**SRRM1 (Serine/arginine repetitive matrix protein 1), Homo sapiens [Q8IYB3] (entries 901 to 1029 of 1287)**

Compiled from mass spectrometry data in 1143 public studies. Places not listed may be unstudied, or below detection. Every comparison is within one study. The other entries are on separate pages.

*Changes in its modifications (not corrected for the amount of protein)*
• S414 phosphorylation (Q8IYB3): nifedipine vs DMSO control — human cardiac organoids derived from pluripotent stem cells in culture — 68-fold higher (n=4)
• S414 phosphorylation (Q8IYB3): 10% serum (10 min) vs untreated — human cardiac myocytes (HCM) in culture — 10-fold lower (n=4)
• S414 phosphorylation (Q8IYB3): monkeypox virus infection (24 h) vs mock — human foreskin fibroblast HFF-1 cells — quantified only in MPXV 24 h (n=5)
• S414 phosphorylation (Q8IYB3): M2a (M-CSF, then IL-4 and IL-13) vs M1 (GM-CSF, then LPS and IFN-γ) — primary human monocyte-derived macrophages differentiated in vitro from blood CD14+ monocytes — 6.2-fold lower (n=4)
• S414 phosphorylation (Q8IYB3): SCF (8 min) vs untreated — human skin-derived mast cells cultured from skin — 2.3-fold lower (n=3)
• S414 phosphorylation (Q8IYB3): SCF (30 min) vs untreated — human skin-derived mast cells cultured from skin — 2.5-fold lower (n=3)
• S414 phosphorylation (Q8IYB3): SCF (8 min) vs untreated — human skin-derived mast cells cultured from foreskin tissue — 2.3-fold lower (n=3)
• S414 phosphorylation (Q8IYB3): SCF (30 min) vs untreated — human skin-derived mast cells cultured from foreskin tissue — 2.5-fold lower (n=3)
• S414 phosphorylation (Q8IYB3): MRTX1257 (72 h) vs DMSO — human SW837 colorectal cancer cells — 1.4-fold higher (n=4)
• S414 phosphorylation (Q8IYB3): roscovitine (10 µM, 48 h) vs DMSO — human U2OS cells — 1.6-fold higher (n=3)
• S420 phosphorylation (Q8IYB3): vvDD-IL2 vaccinia virus infection vs mock — human PANC-1 pancreatic carcinoma cells — 2.1-fold lower (n=4)
• S426 phosphorylation (Q8IYB3): activation for 6 h vs unstimulated — human Jurkat T cells — 2.9-fold higher (n=3)
• S426 phosphorylation (Q8IYB3): USP7 inhibitor (4 h) vs untreated — human retinal pigment epithelial cells — 1.3-fold lower (n=2)
• S426 phosphorylation (Q8IYB3): okadaic acid vs untreated — human retinal pigment epithelial cells — 1.3-fold lower (n=3)
• S429 phosphorylation (Q8IYB3): CT45 siRNA vs control siRNA, untreated — human 59M ovarian cancer cells — 1.7-fold higher (n=4)
• S429 phosphorylation (Q8IYB3): CT45 siRNA vs control siRNA, carboplatin — human 59M ovarian cancer cells — 1.5-fold higher (n=4)
• S429 phosphorylation (Q8IYB3): cisplatin for 24 h vs untreated, V5-CT45 cells — human OVCAR5 ovarian cancer cells — 2-fold higher (n=4)
• S429 phosphorylation (Q8IYB3): USP7 inhibitor (4 h) vs untreated — human retinal pigment epithelial cells — 1.4-fold lower (n=2)
• S429 phosphorylation (Q8IYB3): okadaic acid vs untreated — human retinal pigment epithelial cells — 1.4-fold lower (n=3)
• S429 phosphorylation (Q8IYB3): SCF (30 min) vs untreated — human skin-derived mast cells cultured from skin — 1.6-fold lower (n=3)
• S429 phosphorylation (Q8IYB3): SCF (30 min) vs untreated — human skin-derived mast cells cultured from foreskin tissue — 1.6-fold lower (n=3)
• S429 phosphorylation (Q8IYB3): LB-100 (4 µM, 12 h) vs untreated — human SW-480 colorectal adenocarcinoma cells — 1.5-fold lower (n=4)
• S431 phosphorylation (Q8IYB3): MRTX1257 (24 h) vs DMSO — human MIA PaCa-2 pancreatic cancer cells — 1.4-fold higher (n=4)
• S431 phosphorylation (Q8IYB3): z-VAD-FMK added to carfilzomib vs carfilzomib alone — human MM.1S multiple myeloma cells — 2.5-fold lower (n=3)
• S431 phosphorylation (Q8IYB3): okadaic acid vs untreated — human retinal pigment epithelial cells — 1.4-fold lower (n=3)
• S431 phosphorylation (Q8IYB3): SCF (8 min) vs untreated — human skin-derived mast cells cultured from skin — 1.5-fold lower (n=3)
• S431 phosphorylation (Q8IYB3): SCF (30 min) vs untreated — human skin-derived mast cells cultured from skin — 1.7-fold lower (n=3)
• S431 phosphorylation (Q8IYB3): SCF (8 min) vs untreated — human skin-derived mast cells cultured from foreskin tissue — 1.5-fold lower (n=3)
• S431 phosphorylation (Q8IYB3): SCF (30 min) vs untreated — human skin-derived mast cells cultured from foreskin tissue — 1.7-fold lower (n=3)
• S431 phosphorylation (Q8IYB3): 8 days vs 0 min of differentiation — human pluripotent stem cells differentiating into cerebral organoids — 1.4-fold lower (n=4)
• S431 phosphorylation (Q8IYB3): LB-100 (4 µM, 12 h) vs untreated — human SW-480 colorectal adenocarcinoma cells — 1.7-fold lower (n=4)
• S431 phosphorylation (Q8IYB3): MRTX1257 (72 h) vs DMSO — human SW837 colorectal cancer cells — 1.8-fold higher (n=4)
• S450 phosphorylation (Q8IYB3): okadaic acid vs untreated — human retinal pigment epithelial cells — 1.6-fold lower (n=3)
• S450 phosphorylation (Q8IYB3): DYRK1A(WT)-SFB overexpression vs parental — human RPE-1 retinal pigment epithelial cells — 1.8-fold higher (n=4)
• S450 phosphorylation (Q8IYB3): kinase-dead DYRK1A(K188R)-SFB vs wild-type DYRK1A-SFB overexpression — human RPE-1 retinal pigment epithelial cells — 2.1-fold lower (n=4)
• S450 phosphorylation (Q8IYB3): differentiated adipocytes (solvent) vs preadipocytes — differentiated human SGBS adipocytes at day 12 vs human SGBS preadipocytes — 2.6-fold higher (n=4)
• S450 and/or S452 phosphorylation (Q8IYB3): SP600125 (10 µM, 48 h) vs DMSO — human U2OS cells — 1.5-fold higher (n=3)
• S452 phosphorylation (Q8IYB3): CT45 siRNA vs control siRNA, untreated — human 59M ovarian cancer cells — 1.6-fold higher (n=4)
• S452 phosphorylation (Q8IYB3): CT45 siRNA vs control siRNA, carboplatin — human 59M ovarian cancer cells — 1.8-fold higher (n=4)
• S452 phosphorylation (Q8IYB3): mavacamten vs DMSO control — human cardiac organoids derived from pluripotent stem cells in culture — 36-fold higher (n=4)
• S452 phosphorylation (Q8IYB3): nifedipine vs DMSO control — human cardiac organoids derived from pluripotent stem cells in culture — 28-fold higher (n=4)
• S452 phosphorylation (Q8IYB3): Salmonella infection (30 min) vs uninfected — human HCT116 cells — 1.8-fold lower (n=3)
• S452 phosphorylation (Q8IYB3): Salmonella infection for 2 h vs 30 min — human HCT116 cells — 1.6-fold higher (n=3)
• S452 phosphorylation (Q8IYB3): DYRK1B-SFB overexpression (doxycycline, 36 h) vs DYRK1B control line — human RPE1 epithelial cells — 1.4-fold lower (n=2)
• S452 phosphorylation (Q8IYB3): SCF (30 min) vs untreated — human skin-derived mast cells cultured from skin — 1.6-fold lower (n=3)
• S452 phosphorylation (Q8IYB3): SCF (30 min) vs untreated — human skin-derived mast cells cultured from foreskin tissue — 1.6-fold lower (n=3)
• S452 phosphorylation (Q8IYB3): MRTX1257 (24 h) vs DMSO — human SW837 colorectal cancer cells — 1.6-fold higher (n=4)
• S452 phosphorylation (Q8IYB3): MRTX1257 (72 h) vs DMSO — human SW837 colorectal cancer cells — 2.7-fold higher (n=4)
• S463 phosphorylation (Q8IYB3): CT45 siRNA vs control siRNA, carboplatin — human 59M ovarian cancer cells — 1.9-fold higher (n=4)
• S463 phosphorylation (Q8IYB3): calcium ionophore-derived EVs (30 min) vs PBS — human HMEC-1 microvascular endothelial cells — 1.6-fold higher (n=3)
• S463 phosphorylation (Q8IYB3): cisplatin for 24 h vs untreated, V5 control cells — human OVCAR5 ovarian cancer cells — 2-fold higher (n=4)
• S463 phosphorylation (Q8IYB3): okadaic acid vs untreated — human retinal pigment epithelial cells — 1.5-fold lower (n=3)
• S463 phosphorylation (Q8IYB3): LB-100 (4 µM, 12 h) vs untreated — human SW-480 colorectal adenocarcinoma cells — 1.7-fold lower (n=4)
• S465 phosphorylation (Q8IYB3): mavacamten vs DMSO control — human cardiac organoids derived from pluripotent stem cells in culture — 8.2-fold higher (n=4)
• S465 phosphorylation (Q8IYB3): calcium ionophore-derived EVs (30 min) vs PBS — human HMEC-1 microvascular endothelial cells — 2-fold higher (n=3)
• S465 phosphorylation (Q8IYB3): z-VAD-FMK added to carfilzomib vs carfilzomib alone — human MM.1S multiple myeloma cells — 2-fold lower (n=3)
• S465 phosphorylation (Q8IYB3): cisplatin for 24 h vs untreated, V5 control cells — human OVCAR5 ovarian cancer cells — 2.2-fold higher (n=4)
• S465 phosphorylation (Q8IYB3): okadaic acid vs untreated — human retinal pigment epithelial cells — 1.4-fold lower (n=3)
• S465 phosphorylation (Q8IYB3): 4 days vs 0 min of differentiation — human pluripotent stem cells differentiating into cerebral organoids — 1.8-fold higher (n=4)
• S465 phosphorylation (Q8IYB3): MRTX1257 (72 h) vs DMSO — human SW837 colorectal cancer cells — 1.4-fold higher (n=4)
• S478 phosphorylation (Q8IYB3): 30 min anti-IgM stimulation vs unstimulated, both with DMSO solvent — human BL-2 Burkitt lymphoma cells — 2.5-fold lower (n=2)
• S478 phosphorylation (Q8IYB3): cisplatin for 24 h vs untreated, V5-CT45 cells — human OVCAR5 ovarian cancer cells — 2-fold lower (n=4)
• S478 phosphorylation (Q8IYB3): vvDD-IL2 vaccinia virus infection vs mock — human PANC-1 pancreatic carcinoma cells — 1.5-fold lower (n=4)
• S478 phosphorylation (Q8IYB3): 4 days vs 0 min of differentiation — human pluripotent stem cells differentiating into cerebral organoids — 1.4-fold lower (n=4)
• S478 phosphorylation (Q8IYB3): 8 days vs 0 min of differentiation — human pluripotent stem cells differentiating into cerebral organoids — 1.4-fold lower (n=4)
• S478 phosphorylation (Q8IYB3): LB-100 (4 µM, 12 h) vs untreated — human SW-480 colorectal adenocarcinoma cells — 2.8-fold higher (n=4)
• S478 phosphorylation (Q8IYB3): 10 µM ALGERNON (72 h) vs untreated — human U251 glioblastoma cells — 2.3-fold higher (n=4)
• S524 phosphorylation (Q8IYB3): 10 µM ALGERNON (72 h) vs untreated — human U251 glioblastoma cells — 1.6-fold lower (n=4)
• S524 and/or S528 phosphorylation (Q8IYB3): monkeypox virus infection (12 h) vs mock — human foreskin fibroblast HFF-1 cells — quantified only in mock 12 h (n=5)
• S524 and/or S528 phosphorylation (Q8IYB3): monkeypox virus infection (24 h) vs mock — human foreskin fibroblast HFF-1 cells — 2.8-fold lower (n=5)
• S526 phosphorylation (Q8IYB3): 10 µM ALGERNON (72 h) vs untreated — human U251 glioblastoma cells — 1.7-fold lower (n=4)
• S528 phosphorylation (Q8IYB3): okadaic acid vs untreated — human retinal pigment epithelial cells — 1.6-fold lower (n=3)
• S530 phosphorylation (Q8IYB3): MRTX1257 (24 h) vs DMSO — human NCI-H358 lung cancer cells — 2.4-fold higher (n=4)
• S530 phosphorylation (Q8IYB3): MRTX1257 (72 h) vs DMSO — human NCI-H358 lung cancer cells — 1.7-fold higher (n=4)
• S530 phosphorylation (Q8IYB3): monkeypox virus infection (12 h) vs mock — human foreskin fibroblast HFF-1 cells — quantified only in mock 12 h (n=5)
• S530 phosphorylation (Q8IYB3): monkeypox virus infection (24 h) vs mock — human foreskin fibroblast HFF-1 cells — 2.8-fold lower (n=5)
• S530 phosphorylation (Q8IYB3): MRTX1257 (24 h) vs DMSO — human MIA PaCa-2 pancreatic cancer cells — 2.2-fold higher (n=4)
• S530 phosphorylation (Q8IYB3): copanlisib (24 h) vs vehicle control (24 h) — human pancreatic ductal adenocarcinoma cells — 3.3-fold higher (n=3)
• S530 phosphorylation (Q8IYB3): copanlisib plus subasumstat (24 h) vs vehicle control (24 h) — human pancreatic ductal adenocarcinoma cells — 3.2-fold higher (n=3)
• S530 phosphorylation (Q8IYB3): okadaic acid vs untreated — human retinal pigment epithelial cells — 1.4-fold lower (n=3)
• S530 phosphorylation (Q8IYB3): 1 day vs 0 min of differentiation — human pluripotent stem cells differentiating into cerebral organoids — 1.5-fold lower (n=4)
• S530 phosphorylation (Q8IYB3): 8 days vs 0 min of differentiation — human pluripotent stem cells differentiating into cerebral organoids — 1.6-fold lower (n=4)
• S530 phosphorylation (Q8IYB3): MRTX1257 (24 h) vs DMSO — human SW837 colorectal cancer cells — 2.4-fold higher (n=4)
• S530 phosphorylation (Q8IYB3): MRTX1257 (72 h) vs DMSO — human SW837 colorectal cancer cells — 4.3-fold higher (n=4)
• S530 phosphorylation (Q8IYB3): 10 µM ALGERNON (72 h) vs untreated — human U251 glioblastoma cells — 1.7-fold lower (n=4)
• S532 phosphorylation (Q8IYB3): LB-100 (4 µM, 12 h) vs untreated — human SW-480 colorectal adenocarcinoma cells — 2.4-fold lower (n=4)
• S549 phosphorylation (Q8IYB3): 10% serum (10 min) vs untreated — human DLD-1 cells — 2.6-fold lower (n=4)
• S549 phosphorylation (Q8IYB3): 10% serum (10 min) vs untreated — human HepG2 cells — 4.4-fold lower (n=4)
• S549 and/or S551 phosphorylation (Q8IYB3): CT45 siRNA vs control siRNA, carboplatin — human 59M ovarian cancer cells — 1.7-fold higher (n=4)
• S549 and/or S551 phosphorylation (Q8IYB3): z-VAD-FMK added to carfilzomib vs carfilzomib alone — human MM.1S multiple myeloma cells — 1.6-fold lower (n=3)
• S549 and/or S551 phosphorylation (Q8IYB3): cisplatin for 24 h vs untreated, V5-CT45 cells — human OVCAR5 ovarian cancer cells — 2.4-fold higher (n=4)
• S549 and/or S551 phosphorylation (Q8IYB3): okadaic acid vs untreated — human retinal pigment epithelial cells — 1.5-fold lower (n=3)
• S549 and/or S551 phosphorylation (Q8IYB3): differentiated adipocytes (solvent) vs preadipocytes — differentiated human SGBS adipocytes at day 12 vs human SGBS preadipocytes — 3-fold lower (n=4)
• S551 phosphorylation (Q8IYB3): 10% serum (10 min) vs untreated — human DLD-1 cells — 2.3-fold lower (n=4)
• S551 phosphorylation (Q8IYB3): 10% serum (10 min) vs untreated — human HepG2 cells — 4.9-fold lower (n=4)
• S551 phosphorylation (Q8IYB3): MRTX1257 (24 h) vs DMSO — human SW837 colorectal cancer cells — 1.8-fold higher (n=4)
• S551 phosphorylation (Q8IYB3): MRTX1257 (72 h) vs DMSO — human SW837 colorectal cancer cells — 2.4-fold higher (n=4)
• S560 phosphorylation (Q8IYB3): z-VAD-FMK added to carfilzomib vs carfilzomib alone — human MM.1S multiple myeloma cells — 6.3-fold lower (n=3)
• S560 phosphorylation (Q8IYB3): okadaic acid vs untreated — human retinal pigment epithelial cells — 1.4-fold lower (n=3)
• S560 phosphorylation (Q8IYB3): DYRK1B-SFB overexpression (doxycycline, 36 h) vs DYRK1B control line — human RPE1 epithelial cells — 1.3-fold lower (n=2)
• S560 phosphorylation (Q8IYB3): SCF (30 min) vs untreated — human skin-derived mast cells cultured from skin — 1.5-fold lower (n=3)
• S560 phosphorylation (Q8IYB3): SCF (30 min) vs untreated — human skin-derived mast cells cultured from foreskin tissue — 1.5-fold lower (n=3)
• S560 phosphorylation (Q8IYB3): 1 day vs 0 min of differentiation — human pluripotent stem cells differentiating into cerebral organoids — 1.4-fold lower (n=4)
• S560 phosphorylation (Q8IYB3): LB-100 (4 µM, 12 h) vs untreated — human SW-480 colorectal adenocarcinoma cells — 2-fold lower (n=4)
• S560 phosphorylation (Q8IYB3): MRTX1257 (72 h) vs DMSO — human SW837 colorectal cancer cells — 1.8-fold higher (n=4)
• S560 and/or S562 phosphorylation (Q8IYB3): Salmonella infection (30 min) vs uninfected — human HCT116 cells — 1.7-fold lower (n=3)
• S560 and/or S562 phosphorylation (Q8IYB3): 10% serum (10 min) vs untreated — human HepG2 cells — 4.4-fold lower (n=4)
• S560 and/or S562 phosphorylation (Q8IYB3): 10% serum (10 min) vs untreated — human ML-1 cells — 1.9-fold lower (n=4)
• S560 and/or S562 phosphorylation (Q8IYB3): insulin (10 nM, 15 min) vs unstimulated — human SH-SY5Y neuroblastoma cells, serum-starved for 4 h — 8.1-fold lower (n=5)
• S562 phosphorylation (Q8IYB3): cisplatin for 24 h vs untreated, V5-CT45 cells — human OVCAR5 ovarian cancer cells — 2-fold higher (n=4)
• S562 phosphorylation (Q8IYB3): okadaic acid vs untreated — human retinal pigment epithelial cells — 1.4-fold lower (n=3)
• S562 phosphorylation (Q8IYB3): LB-100 (4 µM, 12 h) vs untreated — human SW-480 colorectal adenocarcinoma cells — 2-fold lower (n=4)
• S562 phosphorylation (Q8IYB3): MRTX1257 (24 h) vs DMSO — human SW837 colorectal cancer cells — 1.5-fold higher (n=4)
• S583 phosphorylation (Q8IYB3): z-VAD-FMK added to carfilzomib vs carfilzomib alone — human MM.1S multiple myeloma cells — 6.8-fold lower (n=3)
• S583 phosphorylation (Q8IYB3): MRTX1257 (72 h) vs DMSO — human SW837 colorectal cancer cells — 2.3-fold higher (n=4)
• S597 phosphorylation (Q8IYB3): advanced heart failure vs non-failing control — left ventricle myocardium of adult humans — 1.5-fold higher (n=8)
• S597 phosphorylation (Q8IYB3): z-VAD-FMK added to carfilzomib vs carfilzomib alone — human MM.1S multiple myeloma cells — 1.9-fold lower (n=3)
• S597 phosphorylation (Q8IYB3): pancreatic tumor vs non-tumor tissue — human pancreatic tissue — 2-fold higher (n=15)
• S597 phosphorylation (Q8IYB3): USP7 inhibitor (2 h) vs untreated — human retinal pigment epithelial cells — 1.3-fold lower (n=3)
• S597 phosphorylation (Q8IYB3): USP7 inhibitor (4 h) vs untreated — human retinal pigment epithelial cells — 1.4-fold lower (n=2)
• S597 phosphorylation (Q8IYB3): DYRK1B-SFB overexpression (doxycycline, 36 h) vs DYRK1B control line — human RPE1 epithelial cells — 1.4-fold higher (n=2)
• S597 phosphorylation (Q8IYB3): SCF (8 min) vs untreated — human skin-derived mast cells cultured from skin — 2.6-fold lower (n=3)
• S605 phosphorylation (Q8IYB3): 10% serum (10 min) vs untreated — human DLD-1 cells — 2-fold lower (n=4)
• S605 phosphorylation (Q8IYB3): MRTX1257 (72 h) vs DMSO — human NCI-H358 lung cancer cells — 1.5-fold higher (n=4)
• S605 phosphorylation (Q8IYB3): 10% serum (10 min) vs untreated — human HepG2 cells — 2.8-fold lower (n=4)
• S605 phosphorylation (Q8IYB3): MRTX1257 (24 h) vs DMSO — human MIA PaCa-2 pancreatic cancer cells — 1.4-fold higher (n=4)
• S605 phosphorylation (Q8IYB3): z-VAD-FMK added to carfilzomib vs carfilzomib alone — human MM.1S multiple myeloma cells — 4.8-fold lower (n=3)
• S605 phosphorylation (Q8IYB3): okadaic acid vs untreated — human retinal pigment epithelial cells — 1.4-fold lower (n=3)
• S605 phosphorylation (Q8IYB3): LB-100 (4 µM, 12 h) vs untreated — human SW-480 colorectal adenocarcinoma cells — 1.5-fold lower (n=4)